Homo sapiens SYNCRIP Heterogeneous nuclear ribonucleoprotein Q [O60506] (entries 1 to 256 of 1282)

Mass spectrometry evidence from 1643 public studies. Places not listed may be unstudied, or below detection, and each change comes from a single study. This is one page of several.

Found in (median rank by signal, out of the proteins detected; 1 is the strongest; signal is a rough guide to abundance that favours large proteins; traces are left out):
SU.86.86 cells  #33 of 7900 (1 study)
mammary epithelial and breast cancer cell lines  #46 of 4300 (1 study)
KMS-34 cells  #54 of 4700 (1 study)
cancer cell lines  #68 of 7300 (1 study)
TIG-3 cells  #66 of 6700 (1 study)
JJN-3 cells  #76 of 8400 (1 study)
KYSE-270 cells  #77 of 8300 (1 study)
HK-2 cells (Homo sapiens with Severe acute respiratory syndrome coronavirus 2)  #57 of 4300 (1 study)
SW480 and SW620 cells  #54 of 3700 (1 study)
embryoid bodies  #76 of 7200 (1 study)
proximal tubular epithelial cells  #72 of 6400 (1 study)
HFFF-TERT fibroblasts (Homo sapiens with human cytomegalovirus)  #72 of 5800 (1 study)
P12-ICHIKAWA cells  #56 of 3300 (1 study)
SK-N-SH cells (Homo sapiens with Severe acute respiratory syndrome coronavirus 2)  #67 of 4600 (1 study)
BT40 cells  #68 of 4600 (1 study)
HUVEC-CS cells  #78 of 5900 (1 study)
GP2d cells  #83 of 6200 (1 study)
OV231 cells  #90 of 7200 (1 study)
HPB-ALL cells  #61 of 3200 (1 study)
1321N1 cells  #110 of 11000 (1 study)
MD55A3 cells  #96 of 7700 (1 study)
PEO1 cells  #90 of 6300 (1 study)
KARPAS-45 cells  #66 of 3400 (1 study)
CHP-212 cells  #50 of 1900 (1 study)
COR-L24 cells  #110 of 8500 (1 study)
NCI-H929 cells  #110 of 8500 (1 study)
NALM-6 cells  #110 of 8100 (1 study)
LGG275 astrocytoma cells  #86 of 5300 (1 study)
NCI-H1568 cells  #100 of 7200 (1 study)
N/TERT-1 keratinocytes  #100 of 6900 (1 study)
LS180 cells  #130 of 11000 (1 study)
HPNE cells  #88 of 4900 (1 study)
EOL-1 cells  #97 of 5900 (1 study)
NCH82 cells  #65 of 2600 (1 study)
1BR3-hTERT cells  #110 of 7400 (1 study)
KM12 cells  #98 of 5500 (2 studies, 84 to 110)
CCRF-CEM cells  #80 of 3600 (1 study)
Hs 578T cells  #100 of 5600 (2 studies, 98 to 100)
cultured cancer cells  #120 of 8300 (1 study)
Flp-In 293 cells  #120 of 7700 (1 study)
HSMM-C3 cells  #87 of 4100 (1 study)
KM12L4a cells  #100 of 5600 (1 study)
MDA-MB-468 cells  #100 of 5600 (5 studies, 69 to 490)
Ewing sarcoma xenograft tumors (Homo sapiens with Mus musculus)  #100 of 5600 (1 study)
RH36 cells  #91 of 4300 (1 study)
SW480 cells  #110 of 6500 (9 studies, middle half 100 to 210)
OVCAR-8 cells  #110 of 6000 (3 studies, 92 to 130)
SEM cells  #130 of 8100 (1 study)
GSC456 glioblastoma stem cells  #120 of 7000 (1 study)
TT cells  #130 of 8100 (1 study)
Flp-In T-REx 293 cells  #140 of 8300 (1 study)
SW1990 cells  #120 of 7000 (1 study)
T-REx-293 cells  #120 of 7100 (2 studies, 70 to 180)
cultured breast cell line  #120 of 6900 (1 study)
peripheral blood leukemia cells  #110 of 5600 (3 studies, 100 to 120)
breast cell lines  #73 of 2300 (1 study)
HEL cells  #110 of 5500 (1 study)
143B cells  #100 of 4500 (1 study)
HCCLM3 cells  #120 of 5800 (1 study)
dermal microvascular endothelial cells  #130 of 6700 (2 studies, 120 to 130)
iPSC-derived endothelial cells  #130 of 6700 (1 study)
C-28/I2 cells  #95 of 3800 (1 study)
OCI-AML2 cells  #120 of 6100 (1 study)
TEX cells  #130 of 6800 (1 study)
DLD-1 cells  #97 of 3800 (9 studies, middle half 94 to 220)
MM6 cells  #120 of 5900 (1 study)
WPMY-1 cells  #89 of 3100 (1 study)
MRC-5 cells (Homo sapiens with Simian adenovirus Y25 with Severe acute respiratory syndrome coronavirus 2)  #120 of 5900 (1 study)
NCI-H660 cells  #160 of 9500 (1 study)
CD34+ hematopoietic stem/progenitor cells  #140 of 7000 (1 study)
NB4 cells  #120 of 4900 (2 studies, 100 to 130)
OECM-1 cells  #140 of 6700 (1 study)
Mono-Mac-6 cells  #130 of 6000 (1 study)
GAMG cells  #140 of 7000 (2 studies, 99 to 190)
A549 cells (Homo sapiens with Simian adenovirus Y25 with Severe acute respiratory syndrome coronavirus 2)  #140 of 6400 (1 study)
HCT116 cells  #120 of 5100 (34 studies, middle half 94 to 180)
ABC-1 cells  #100 of 3300 (1 study)
kidney tubular epithelial cells  #170 of 9200 (1 study)
HEL92.1.7 cells  #130 of 5800 (1 study)
gastric cancer cell lines  #150 of 7500 (1 study)
U-937 cells  #130 of 5400 (6 studies, 30 to 190)
PLB-985 cells  #140 of 5900 (1 study)
low-grade serous ovarian carcinoma cell lines  #130 of 5500 (1 study)
SUIT-2.028 cells  #74 of 1700 (1 study)
HLE-B3 cells  #120 of 4600 (1 study)
RERF-LC-KJ cells  #100 of 3300 (1 study)
ME-1 cells  #140 of 5800 (1 study)
THP-1 cells  #120 of 4400 (19 studies, middle half 100 to 140)
UM-UC-3 cells  #120 of 4100 (2 studies, 86 to 140)
brain organoids (Homo sapiens with Oropouche virus)  #130 of 5200 (1 study)
SET-2 cells  #140 of 5900 (1 study)
KG-1a cells  #140 of 6000 (1 study)
UT-7 cells  #140 of 5900 (1 study)
A431/CCKBR cells  #110 of 3500 (1 study)
MIA PaCa-2 cells  #130 of 5100 (13 studies, middle half 110 to 240)
AC16 cells (Homo sapiens with Severe acute respiratory syndrome coronavirus 2)  #120 of 4400 (1 study)
MOLT-16 cells  #110 of 3400 (1 study)
dermal lymphatic endothelial cells  #130 of 4600 (1 study)
astrocytes (Homo sapiens with Human immunodeficiency virus 1 with Severe acute respiratory syndrome coronavirus 2)  #140 of 5600 (1 study)
stem cell-derived cerebral organoids  #140 of 5600 (1 study)
OVCAR-3 cells  #160 of 7300 (3 studies, 150 to 270)
HT-29 cells  #160 of 7100 (6 studies, 71 to 380)
C1R cells  #90 of 2200 (1 study)
RD cells (Homo sapiens with Enterovirus A71)  #98 of 2600 (1 study)
MEL202 R625G-DEG cells  #170 of 7900 (1 study)
colon cancer cells  #150 of 6100 (1 study)
RS4;11 cells  #150 of 5800 (1 study)
fibroblasts (Homo sapiens with human cytomegalovirus)  #160 of 6600 (1 study)
A1847 cells  #130 of 4400 (1 study)
MCF7 and T47D cells  #170 of 7400 (1 study)
MOLT-4 cells  #150 of 5600 (2 studies, 120 to 180)
retinal pigment epithelium  #170 of 7100 (1 study)
SKM-1 cells  #150 of 6000 (1 study)
SK-OV-3 cells  #130 of 3900 (5 studies, 74 to 440)
MO3.13 cells  #83 of 1700 (4 studies, 41 to 560)
DAOY cells  #160 of 5900 (2 studies, 140 to 180)
SCC-25 cells  #120 of 3300 (1 study)
LS174T cells  #140 of 4700 (2 studies, 110 to 170)
kidney organoids  #130 of 3800 (2 studies, 62 to 190)
WM239A cells  #180 of 7200 (1 study)
liver sinusoidal endothelial cells  #170 of 6800 (1 study)
Ramos cells  #140 of 4500 (5 studies, 64 to 180)
low-grade serous ovarian cancer cells  #120 of 3400 (1 study)
MOLM-13 cells  #150 of 4800 (4 studies, 87 to 230)
HT-1080 cells  #150 of 5000 (5 studies, 83 to 310)
PL-21 cells  #160 of 5700 (1 study)
induced pluripotent stem cells  #180 of 7000 (20 studies, middle half 130 to 290)
lymphoma cell lines  #200 of 9100 (1 study)
SW620 cells  #150 of 5000 (6 studies, 66 to 260)
OV81.2 cells  #180 of 7200 (1 study)
astrocytes (Homo sapiens with Severe acute respiratory syndrome coronavirus 2)  #160 of 5600 (1 study)
WM-266-4 cells  #110 of 2500 (1 study)
trophectoderm-like cells  #200 of 8600 (1 study)
glioblastoma stem cells  #120 of 2900 (2 studies, 77 to 160)
bone marrow stromal stem cells  #130 of 3700 (1 study)
SU-DIPGXIII cells  #110 of 2600 (1 study)
U251 cells  #160 of 5400 (3 studies, 160 to 190)
H1688 cells  #100 of 2200 (1 study)
OCI-AML3 cells  #160 of 5100 (2 studies, 140 to 170)
LNCaP AI cells  #180 of 6700 (1 study)
ML-2 cells  #170 of 5800 (1 study)
HBEC3-KT cells  #150 of 4600 (1 study)
hTERT RPE-1 cells  #190 of 7100 (3 studies, 160 to 190)
LP-1 cells  #200 of 8100 (1 study)
Calu-3 cells  #190 of 7400 (2 studies, 150 to 240)
THP-1 cells (Homo sapiens with Semliki Forest virus)  #160 of 4900 (1 study)
pluripotent stem cells  #170 of 5600 (1 study)
iPSC-derived neuronal cells  #200 of 7600 (1 study)
K562 cells  #170 of 5900 (24 studies, middle half 140 to 240)
LOUCY cells  #140 of 3600 (1 study)
SCC13 cells  #150 of 4400 (1 study)
CD4+ T cells  #170 of 5200 (4 studies, 99 to 200)
LNCaP cells  #180 of 6000 (7 studies, 85 to 300)
VCaP cells  #180 of 6300 (2 studies, 140 to 220)
MCF7 cells  #150 of 4100 (38 studies, middle half 82 to 240)
naive pluripotent stem cells  #150 of 4300 (1 study)
OCI-AML5 cells  #180 of 5900 (1 study)
SK-MEL-2 cells  #190 of 6600 (1 study)
Expi293F cells  #140 of 3400 (1 study)
ALL-SIL cells  #140 of 3300 (1 study)
SUM159PT cells  #180 of 5600 (6 studies, 85 to 650)
HCC827 cells  #160 of 4500 (2 studies, 120 to 190)
Ishikawa cells  #170 of 5400 (2 studies, 160 to 180)
HMy2.C1R cells  #210 of 7700 (1 study)
HPAF-II cells  #150 of 3800 (2 studies, 99 to 200)
RD cells  #210 of 7700 (2 studies, 100 to 320)
BPH1 cells  #95 of 1600 (1 study)
HL-60 cells  #150 of 3800 (5 studies, 67 to 260)
SNU-C5 cells (Homo sapiens with Escherichia coli)  #230 of 9100 (1 study)
bladder cancer cell lines  #170 of 4900 (1 study)
pancreatic cancer cells  #190 of 6300 (3 studies, 120 to 200)
MRC-5 cells  #140 of 3500 (3 studies, 120 to 220)
KG-1 cells  #190 of 6000 (1 study)
MelJuSo cells  #170 of 5000 (2 studies, 100 to 250)
SK-N-SH cells (Homo sapiens with West Nile virus)  #140 of 3200 (1 study)
THP-1 macrophages  #140 of 3200 (11 studies, middle half 94 to 240)
A549 cells (Homo sapiens with Influenza A virus)  #210 of 7100 (4 studies, 110 to 380)
HEK293 Flp-In cells  #230 of 8400 (1 study)
SNU-C5 cells  #220 of 8000 (1 study)
ECRF24 cells  #140 of 3300 (1 study)
HAP1 cells  #210 of 7000 (10 studies, middle half 160 to 270)
CD34+ bone marrow cells  #160 of 4100 (1 study)
451Lu cells  #160 of 4000 (1 study)
SK-N-SH cells (Homo sapiens with Japanese encephalitis virus)  #140 of 3200 (1 study)
PNT1A cells  #180 of 5300 (1 study)
SD-1 cells  #190 of 5700 (1 study)
A549-hACE2 cells (Homo sapiens with Severe acute respiratory syndrome coronavirus 2)  #210 of 6700 (1 study)
peripheral blood AML blasts  #190 of 5500 (1 study)
urothelial cells (Homo sapiens with BK polyomavirus)  #220 of 7500 (1 study)
PeTa cells  #160 of 3700 (1 study)
iPSC-derived neural cells  #230 of 8300 (1 study)
1411H cells  #120 of 2100 (1 study)
cholangiocytes  #220 of 7500 (1 study)
Patu-T cells  #140 of 2800 (1 study)
valve interstitial cells  #220 of 7600 (1 study)
kidney tubules  #180 of 5000 (1 study)
HSC-6 cells  #150 of 3200 (1 study)
regulatory T cells  #140 of 3100 (1 study)
urothelial cells  #230 of 7500 (1 study)
RC-K8 cells  #230 of 7800 (1 study)
A549-hACE2 cells  #210 of 6700 (1 study)
293T cells  #190 of 5400 (2 studies, 110 to 270)
conventional CD4+ T cells  #140 of 3000 (1 study)
SCaBER cells  #190 of 5400 (1 study)
D283 Med cells  #260 of 9600 (1 study)
IMR-32 cells  #150 of 3200 (1 study)
giant cell tumor of bone cells  #220 of 7000 (1 study)
LUHMES cells  #180 of 4700 (2 studies, 110 to 260)
SW1463 cells  #250 of 8600 (1 study)
lymphoblastoid cells  #160 of 3600 (2 studies)
Huh7 cells (Homo sapiens with Severe acute respiratory syndrome coronavirus 2)  #200 of 5900 (2 studies, 110 to 300)
SK-N-SH cells  #150 of 3300 (1 study)
Kasumi-1 cells  #190 of 5000 (2 studies, 170 to 210)
WaGa cells (Homo sapiens with Merkel cell polyomavirus)  #170 of 4200 (1 study)
LM2 cells  #230 of 7400 (1 study)
HK-2 cells  #180 of 4600 (2 studies, 86 to 280)
HUVEC  #210 of 6000 (7 studies, 110 to 560)
BT12 cells  #130 of 2400 (1 study)
HGEK-16 gingival keratinocytes (Homo sapiens with Aggregatibacter aphrophilus)  #160 of 3300 (1 study)
HEK293 cells  #200 of 5500 (50 studies, middle half 140 to 320)
RPE1 cells  #150 of 3000 (6 studies, 100 to 280)
pancreatic duct-like organoids  #200 of 5200 (2 studies, 87 to 300)
DKFZ-BT66 cells  #210 of 5700 (1 study)
H4 cells  #200 of 5100 (1 study)
EA.hy926 cells  #240 of 7900 (2 studies, 200 to 290)
THP-1 cells (Homo sapiens with Mycobacterium marinum)  #150 of 3100 (1 study)
ERα-CALUX cells  #190 of 4700 (1 study)
ACHN cells  #160 of 3400 (1 study)
meibomian gland carcinoma cells  #170 of 3800 (1 study)
renal proximal tubular epithelial cells  #240 of 7500 (1 study)
dental pulp stem cells  #180 of 4400 (1 study)
CD8+ CAR-T cells  #220 of 6400 (1 study)
DKFZ-BT40 cells  #210 of 5600 (1 study)
LM3 cells  #200 of 5300 (1 study)
internal thoracic artery endothelial cells  #150 of 3000 (1 study)
trophectoderm stem cells  #150 of 3000 (1 study)
HGEK-16 gingival keratinocytes (Homo sapiens with Aggregatibacter aphrophilus with Aggregatibacter actinomycetemcomitans)  #160 of 3300 (1 study)
LNCaP-abl cells  #120 of 1900 (1 study)
NUGC cells  #130 of 2200 (1 study)
A673 cells  #220 of 5900 (2 studies, 170 to 260)
RKO cells  #210 of 5200 (9 studies, middle half 170 to 250)
A-498 cells  #210 of 5300 (2 studies, 180 to 230)
SQ20B cells  #160 of 3200 (1 study)
VM-Cub-1 cells  #140 of 2400 (1 study)
osteosarcoma cells  #240 of 7100 (1 study)
NT2-D1 cells  #200 of 4800 (1 study)
92-1 cells  #160 of 2900 (1 study)
astrocytes  #180 of 4000 (3 studies, 170 to 900)
MV4-11 cells  #240 of 6700 (5 studies, 160 to 650)
HGEK-16 gingival keratinocytes (Homo sapiens with Aggregatibacter actinomycetemcomitans)  #170 of 3300 (1 study)
tumor pericytes  #220 of 5600 (1 study)
cortical plate  #150 of 2600 (1 study)
iPSC-derived neurons  #240 of 6800 (6 studies, 78 to 490)
Tig120 fibroblasts  #170 of 3500 (1 study)
A375R cells  #220 of 5600 (1 study)
MDA-MB-436 cells  #120 of 1600 (1 study)